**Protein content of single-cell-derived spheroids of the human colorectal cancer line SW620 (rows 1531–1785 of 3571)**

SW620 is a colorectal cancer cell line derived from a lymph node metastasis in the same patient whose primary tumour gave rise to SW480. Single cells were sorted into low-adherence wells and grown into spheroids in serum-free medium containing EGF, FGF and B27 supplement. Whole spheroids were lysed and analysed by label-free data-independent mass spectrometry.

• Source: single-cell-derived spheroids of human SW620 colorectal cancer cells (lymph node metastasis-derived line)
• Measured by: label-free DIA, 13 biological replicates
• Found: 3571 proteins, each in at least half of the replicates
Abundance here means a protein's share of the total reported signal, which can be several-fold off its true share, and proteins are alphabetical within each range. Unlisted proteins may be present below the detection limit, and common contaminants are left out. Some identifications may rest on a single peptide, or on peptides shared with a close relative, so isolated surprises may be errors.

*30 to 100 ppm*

| Gene | Accession | Name |
| --- | --- | --- |
| ABCD3 | P28288 | ATP-binding cassette sub-family D member 3 |
| ABCF1 | Q8NE71 | ATP-binding cassette sub-family F member 1 |
| ACAA2 | P42765 | 3-ketoacyl-CoA thiolase, mitochondrial |
| ACAD8 | Q9UKU7 | Isobutyryl-CoA dehydrogenase, mitochondrial |
| ACADM | P11310 | Medium-chain specific acyl-CoA dehydrogenase, mitochondrial |
| ACO1 | P21399 | Cytoplasmic aconitate hydratase |
| ACOT13 | Q9NPJ3 | Acyl-coenzyme A thioesterase 13 |
| ADI1 | Q9BV57 | Acireductone dioxygenase |
| AHCYL1 | O43865 | S-adenosylhomocysteine hydrolase-like protein 1 |
| AHSA2P | Q719I0 | Putative activator of 90 kDa heat shock protein ATPase homolog 2 |
| AK3 | Q9UIJ7 | GTP:AMP phosphotransferase AK3, mitochondrial |
| AP1M1 | Q9BXS5 | AP-1 complex subunit mu-1 |
| AP2M1 | Q96CW1 | AP-2 complex subunit mu |
| APCS | P02743 | Serum amyloid P-component |
| ARF6 | P62330 | ADP-ribosylation factor 6 |
| ARHGAP17 | Q68EM7 | Rho GTPase-activating protein 17 |
| ARHGAP18 | Q8N392 | Rho GTPase-activating protein 18 |
| ASNS | P08243 | Asparagine synthetase [glutamine-hydrolyzing] |
| ATAD1 | Q8NBU5 | Outer mitochondrial transmembrane helix translocase |
| ATP5MK | Q96IX5 | ATP synthase F(0) complex subunit k, mitochondrial |
| BAG6 | P46379 | Large proline-rich protein BAG6 |
| BCAP31 | P51572 | B-cell receptor-associated protein 31 |
| BTF3L4 | Q96K17 | Transcription factor BTF3 homolog 4 |
| CALD1 | Q05682 | Caldesmon |
| CARS1 | P49589 | Cysteine--tRNA ligase, cytoplasmic |
| CCS | O14618 | Copper chaperone for superoxide dismutase |
| CD109 | Q6YHK3 | CD109 antigen |
| CD99 | P14209 | CD99 antigen |
| CDK11B/CDK11A | P21127 | Cyclin-dependent kinase 11B |
| CENPF | P49454 | Centromere protein F |
| CHD4 | Q14839 | Chromodomain-helicase-DNA-binding protein 4 |
| CHMP1A | Q9HD42 | Charged multivesicular body protein 1a |
| CIAO2B | Q9Y3D0 | Cytosolic iron-sulfur assembly component 2B |
| CISD1 | Q9NZ45 | CDGSH iron-sulfur domain-containing protein 1 |
| CLINT1 | Q14677 | Clathrin interactor 1 |
| CLPTM1 | O96005 | Putative lipid scramblase CLPTM1 |
| CLPX | O76031 | ATP-dependent clpX-like chaperone, mitochondrial |
| CNOT7 | Q9UIV1 | CCR4-NOT transcription complex subunit 7 |
| COPG2 | Q9UBF2 | Coatomer subunit gamma-2 |
| COPS5 | Q92905 | COP9 signalosome complex subunit 5 |
| CPD | O75976 | Carboxypeptidase D |
| CPOX | P36551 | Oxygen-dependent coproporphyrinogen-III oxidase, mitochondrial |
| CRK | P46108 | Adapter molecule crk |
| CSTF1 | Q05048 | Cleavage stimulation factor subunit 1 |
| CUL3 | Q13618 | Cullin-3 |
| CUL4A | Q13619 | Cullin-4A |
| CYC1 | P08574 | Cytochrome c1, heme protein, mitochondrial |
| DCPS | Q96C86 | m7GpppX diphosphatase |
| DCTN4 | Q9UJW0 | Dynactin subunit 4 |
| DCUN1D5 | Q9BTE7 | DCN1-like protein 5 |
| DDX18 | Q9NVP1 | ATP-dependent RNA helicase DDX18 |
| DDX56 | Q9NY93 | Probable ATP-dependent RNA helicase DDX56 |
| DHFR | P00374 | Dihydrofolate reductase |
| DHX29 | Q7Z478 | ATP-dependent RNA helicase DHX29 |
| DIAPH1 | O60610 | Protein diaphanous homolog 1 |
| DNMT1 | P26358 | DNA (cytosine-5)-methyltransferase 1 |
| DPF2 | Q92785 | Zinc finger protein ubi-d4 |
| EIF2AK2 | P19525 | Interferon-induced, double-stranded RNA-activated protein kinase |
| EIF2B2 | P49770 | Translation initiation factor eIF2B subunit beta |
| ENSA | O43768 | Alpha-endosulfine |
| EPS8L2 | Q9H6S3 | Epidermal growth factor receptor kinase substrate 8-like protein 2 |
| EXOSC4 | Q9NPD3 | Exosome complex component RRP41 |
| EXOSC7 | Q15024 | Exosome complex component RRP42 |
| EXOSC8 | Q96B26 | Exosome complex component RRP43 |
| FADD | Q13158 | FAS-associated death domain protein |
| FBXL7 | Q9UJT9 | F-box/LRR-repeat protein 7 |
| FDXR | P22570 | NADPH:adrenodoxin oxidoreductase, mitochondrial |
| FGL2 | Q14314 | Fibroleukin |
| FKBP9 | O95302 | Peptidyl-prolyl cis-trans isomerase FKBP9 |
| FUS | P35637 | RNA-binding protein FUS |
| GABARAPL2 | P60520 | Gamma-aminobutyric acid receptor-associated protein-like 2 |
| GALK2 | Q01415 | N-acetylgalactosamine kinase |
| GAR1 | Q9NY12 | H/ACA ribonucleoprotein complex subunit 1 |
| GCLC | P48506 | Glutamate--cysteine ligase catalytic subunit |
| GCSH | P23434 | Glycine cleavage system H protein, mitochondrial |
| GLB1 | P16278 | Beta-galactosidase |
| GMFB | P60983 | Glia maturation factor beta |
| GNAI1 | P63096 | Guanine nucleotide-binding protein G(i) subunit alpha-1 |
| GNAL | P38405 | Guanine nucleotide-binding protein G(olf) subunit alpha |
| GPD2 | P43304 | Glycerol-3-phosphate dehydrogenase, mitochondrial |
| GPHN | Q9NQX3 | Gephyrin |
| GRK2 | P25098 | Beta-adrenergic receptor kinase 1 |
| GRWD1 | Q9BQ67 | Glutamate-rich WD repeat-containing protein 1 |
| GSN | P06396 | Gelsolin |
| HACD3 | Q9P035 | Very-long-chain (3R)-3-hydroxyacyl-CoA dehydratase 3 |
| HADH | Q16836 | Hydroxyacyl-coenzyme A dehydrogenase, mitochondrial |
| HDAC4 | P56524 | Histone deacetylase 4 |
| HDDC2 | Q7Z4H3 | 5'-deoxynucleotidase HDDC2 |
| HEATR3 | Q7Z4Q2 | HEAT repeat-containing protein 3 |
| HEBP1 | Q9NRV9 | Heme-binding protein 1 |
| HEXIM1 | O94992 | Protein HEXIM1 |
| HINT2 | Q9BX68 | Adenosine 5'-monophosphoramidase HINT2 |
| HMGN5 | P82970 | High mobility group nucleosome-binding domain-containing protein 5 |
| IAH1 | Q2TAA2 | Isoamyl acetate-hydrolyzing esterase 1 homolog |
| IDH3B | O43837 | Isocitrate dehydrogenase [NAD] subunit beta, mitochondrial |
| IGF2R | P11717 | Cation-independent mannose-6-phosphate receptor |
| ILKAP | Q9H0C8 | Integrin-linked kinase-associated serine/threonine phosphatase 2C |
| IMPA2 | O14732 | Inositol monophosphatase 2 |
| IQGAP2 | Q13576 | Ras GTPase-activating-like protein IQGAP2 |
| IRF2BP2 | Q7Z5L9 | Interferon regulatory factor 2-binding protein 2 |
| ITGB1 | P05556 | Integrin beta-1 |
| IVD | P26440 | Isovaleryl-CoA dehydrogenase, mitochondrial |
| JUP | P14923 | Junction plakoglobin |
| KPNA1 | P52294 | Importin subunit alpha-5 |
| LANCL2 | Q9NS86 | LanC-like protein 2 |
| LMCD1 | Q9NZU5 | LIM and cysteine-rich domains protein 1 |
| LRPAP1 | P30533 | Alpha-2-macroglobulin receptor-associated protein |
| LSM1 | O15116 | U6 snRNA-associated Sm-like protein LSm1 |
| LSM12 | Q3MHD2 | Protein LSM12 |
| LSS | P48449 | Lanosterol synthase |
| MAGED2 | Q9UNF1 | Melanoma-associated antigen D2 |
| MAPK14 | Q16539 | Mitogen-activated protein kinase 14 |
| MCRIP1 | C9JLW8 | Mapk-regulated corepressor-interacting protein 1 |
| METTL13 | Q8N6R0 | eEF1A lysine and N-terminal methyltransferase |
| MFAP1 | P55081 | Microfibrillar-associated protein 1 |
| MICOS13 | Q5XKP0 | MICOS complex subunit MIC13 |
| MISP | Q8IVT2 | Mitotic interactor and substrate of PLK1 |
| MLF2 | Q15773 | Myeloid leukemia factor 2 |
| MOB1B/MOB1A | Q7L9L4 | MOB kinase activator 1B |
| MOGS | Q13724 | Mannosyl-oligosaccharide glucosidase |
| MOV10 | Q9HCE1 | Helicase MOV-10 |
| MRPL17 | Q9NRX2 | Large ribosomal subunit protein bL17m |
| MRPL18 | Q9H0U6 | Large ribosomal subunit protein uL18m |
| MRPL49 | Q13405 | Large ribosomal subunit protein mL49 |
| MRPS17 | Q9Y2R5 | Small ribosomal subunit protein uS17m |
| MRPS2 | Q9Y399 | Small ribosomal subunit protein uS2m |
| MTA2 | O94776 | Metastasis-associated protein MTA2 |
| MYDGF | Q969H8 | Myeloid-derived growth factor |
| NAA10 | P41227 | N-alpha-acetyltransferase 10 |
| NAPA | P54920 | Alpha-soluble NSF attachment protein |
| NAT10 | Q9H0A0 | RNA cytidine acetyltransferase |
| NCAPH | Q15003 | Condensin complex subunit 2 |
| NDRG3 | Q9UGV2 | Protein NDRG3 |
| NDUFS2 | O75306 | NADH dehydrogenase [ubiquinone] iron-sulfur protein 2, mitochondrial |
| NDUFS7 | O75251 | NADH dehydrogenase [ubiquinone] iron-sulfur protein 7, mitochondrial |
| NLE1 | Q9NVX2 | Notchless protein homolog 1 |
| NSF | P46459 | Vesicle-fusing ATPase |
| NT5DC1 | Q5TFE4 | 5'-nucleotidase domain-containing protein 1 |
| NUDCD2 | Q8WVJ2 | NudC domain-containing protein 2 |
| NUP210 | Q8TEM1 | Nuclear pore membrane glycoprotein 210 |
| NUP35 | Q8NFH5 | Nucleoporin NUP35 |
| NUP43 | Q8NFH3 | Nucleoporin Nup43 |
| NXN | Q6DKJ4 | Nucleoredoxin |
| OCIAD2 | Q56VL3 | OCIA domain-containing protein 2 |
| OGT | O15294 | UDP-N-acetylglucosamine--peptide N-acetylglucosaminyltransferase 110 kDa subunit |
| OPA1 | O60313 | Dynamin-like GTPase OPA1, mitochondrial |
| OSTC | Q9NRP0 | Oligosaccharyltransferase complex subunit OSTC |
| OTC | P00480 | Ornithine transcarbamylase, mitochondrial |
| OTUD6B | Q8N6M0 | Deubiquitinase OTUD6B |
| OXR1 | Q8N573 | Oxidation resistance protein 1 |
| OXSR1 | O95747 | Serine/threonine-protein kinase OSR1 |
| PALS2 | Q9NZW5 | Protein PALS2 |
| PARVA | Q9NVD7 | Alpha-parvin |
| PCYT1A | P49585 | Choline-phosphate cytidylyltransferase A |
| PDS5A | Q29RF7 | Sister chromatid cohesion protein PDS5 homolog A |
| PEF1 | Q9UBV8 | Peflin |
| PGP | A6NDG6 | Glycerol-3-phosphate phosphatase |
| PICALM | Q13492 | Phosphatidylinositol-binding clathrin assembly protein |
| PITPNA | Q00169 | Phosphatidylinositol transfer protein alpha isoform |
| PITPNB | P48739 | Phosphatidylinositol transfer protein beta isoform |
| PKP2 | Q99959 | Plakophilin-2 |
| PLAA | Q9Y263 | Phospholipase A-2-activating protein |
| PMPCA | Q10713 | Mitochondrial-processing peptidase subunit alpha |
| POLA2 | Q14181 | DNA polymerase alpha subunit B |
| POLDIP2 | Q9Y2S7 | Polymerase delta-interacting protein 2 |
| POLE3 | Q9NRF9 | DNA polymerase epsilon subunit 3 |
| POLR2A | P24928 | DNA-directed RNA polymerase II subunit RPB1 |
| POLR2B | P30876 | DNA-directed RNA polymerase II subunit RPB2 |
| PPP2R5E | Q16537 | Serine/threonine-protein phosphatase 2A 56 kDa regulatory subunit epsilon isoform |
| PPP5C | P53041 | Serine/threonine-protein phosphatase 5 |
| PPP6R3 | Q5H9R7 | Serine/threonine-protein phosphatase 6 regulatory subunit 3 |
| PRIM1 | P49642 | DNA primase small subunit |
| PRRC1 | Q96M27 | Protein PRRC1 |
| PSMB2 | P49721 | Proteasome subunit beta type-2 |
| PSMB3 | P49720 | Proteasome subunit beta type-3 |
| PSME3IP1 | Q9GZU8 | PSME3-interacting protein |
| PSPH | P78330 | Phosphoserine phosphatase |
| PTPMT1 | Q8WUK0 | Phosphatidylglycerophosphatase and protein-tyrosine phosphatase 1 |
| PUS1 | Q9Y606 | Pseudouridylate synthase 1 homolog |
| RABIF | P47224 | Guanine nucleotide exchange factor MSS4 |
| RALB | P11234 | Ras-related protein Ral-B |
| RBM10 | P98175 | RNA-binding protein 10 |
| RCOR1 | Q9UKL0 | REST corepressor 1 |
| RFC2 | P35250 | Replication factor C subunit 2 |
| RNASEH2B | Q5TBB1 | Ribonuclease H2 subunit B |
| RPIA | P49247 | Ribose-5-phosphate isomerase |
| RPL32 | P62910 | Large ribosomal subunit protein eL32 |
| RPL36AL | Q969Q0 | Ribosomal protein eL42-like |
| RPS27L | Q71UM5 | Ribosomal protein eS27-like |
| RRP15 | Q9Y3B9 | RRP15-like protein |
| RTCA | O00442 | RNA 3'-terminal phosphate cyclase |
| SAMHD1 | Q9Y3Z3 | Deoxynucleoside triphosphate triphosphohydrolase SAMHD1 |
| SART3 | Q15020 | Spliceosome associated factor 3, U4/U6 recycling protein |
| SCFD1 | Q8WVM8 | Sec1 family domain-containing protein 1 |
| SDF4 | Q9BRK5 | 45 kDa calcium-binding protein |
| SEC11A | P67812 | Signal peptidase complex catalytic subunit SEC11A |
| SEC13 | P55735 | Protein SEC13 homolog |
| SEC22B | O75396 | Vesicle-trafficking protein SEC22b |
| SEC23B | Q15437 | Protein transport protein Sec23B |
| SF3B5 | Q9BWJ5 | Splicing factor 3B subunit 5 |
| SKIC8 | Q9GZS3 | Superkiller complex protein 8 |
| SLC12A2 | P55011 | Solute carrier family 12 member 2 |
| SLC16A3 | O15427 | Monocarboxylate transporter 4 |
| SLC25A24 | Q6NUK1 | Mitochondrial adenyl nucleotide antiporter SLC25A24 |
| SMAP | O00193 | Small acidic protein |
| SNAP29 | O95721 | Synaptosomal-associated protein 29 |
| SNRPD1 | P62314 | Small nuclear ribonucleoprotein Sm D1 |
| SNX2 | O60749 | Sorting nexin-2 |
| SNX6 | Q9UNH7 | Sorting nexin-6 |
| SNX9 | Q9Y5X1 | Sorting nexin-9 |
| SORT1 | Q99523 | Sortilin |
| SP1 | P08047 | Transcription factor Sp1 |
| SPCS1 | Q9Y6A9 | Signal peptidase complex subunit 1 |
| SPIN1 | Q9Y657 | Spindlin-1 |
| SPRYD4 | Q8WW59 | SPRY domain-containing protein 4 |
| SPTLC1 | O15269 | Serine palmitoyltransferase 1 |
| SQOR | Q9Y6N5 | Sulfide:quinone oxidoreductase, mitochondrial |
| SRP54 | P61011 | Signal recognition particle subunit SRP54 |
| SRP72 | O76094 | Signal recognition particle subunit SRP72 |
| STAM | Q92783 | Signal transducing adapter molecule 1 |
| STK38L | Q9Y2H1 | Serine/threonine-protein kinase 38-like |
| STT3A | P46977 | Dolichyl-diphosphooligosaccharide--protein glycosyltransferase subunit STT3A |
| SUCLG2 | Q96I99 | Succinate--CoA ligase [GDP-forming] subunit beta, mitochondrial |
| SUPT6H | Q7KZ85 | Transcription elongation factor SPT6 |
| SYNJ2BP | P57105 | Synaptojanin-2-binding protein |
| SYPL1 | Q16563 | Synaptophysin-like protein 1 |
| TBC1D9B | Q66K14 | TBC1 domain family member 9B |
| TBL1XR1 | Q9BZK7 | F-box-like/WD repeat-containing protein TBL1XR1 |
| TBRG4 | Q969Z0 | FAST kinase domain-containing protein 4 |
| THYN1 | Q9P016 | Thymocyte nuclear protein 1 |
| TIAL1 | Q01085 | Nucleolysin TIAR |
| TJP2 | Q9UDY2 | Tight junction protein 2 |
| TM9SF3 | Q9HD45 | Transmembrane 9 superfamily member 3 |
| TMCO1 | Q9UM00 | Calcium load-activated calcium channel |
| TMED2 | Q15363 | Transmembrane emp24 domain-containing protein 2 |
| TOP2A | P11388 | DNA topoisomerase 2-alpha |
| TRIR | Q9BQ61 | Telomerase RNA component interacting RNase |
| TSG101 | Q99816 | Tumor susceptibility gene 101 protein |
| TSNAX | Q99598 | Translin-associated protein X |
| TSPO | P30536 | Translocator protein |
| TWF1 | Q12792 | Twinfilin-1 |
| TWF2 | Q6IBS0 | Twinfilin-2 |
| TYMS | P04818 | Thymidylate synthase |
| UBR7 | Q8N806 | Putative E3 ubiquitin-protein ligase UBR7 |
| UMPS | P11172 | Uridine 5'-monophosphate synthase |
| UQCC2 | Q9BRT2 | Ubiquinol-cytochrome c reductase complex assembly factor 2 |
| UROD | P06132 | Uroporphyrinogen decarboxylase |
| USP11 | P51784 | Ubiquitin carboxyl-terminal hydrolase 11 |
| VPS25 | Q9BRG1 | Vacuolar protein-sorting-associated protein 25 |
| WASHC4 | Q2M389 | WASH complex subunit 4 |
| WBP2 | Q969T9 | WW domain-binding protein 2 |
| WDR74 | Q6RFH5 | WD repeat-containing protein 74 |
| YARS2 | Q9Y2Z4 | Tyrosine--tRNA ligase, mitochondrial |
| YTHDF2 | Q9Y5A9 | YTH domain-containing family protein 2 |
| ZC3HAV1 | Q7Z2W4 | Zinc finger CCCH-type antiviral protein 1 |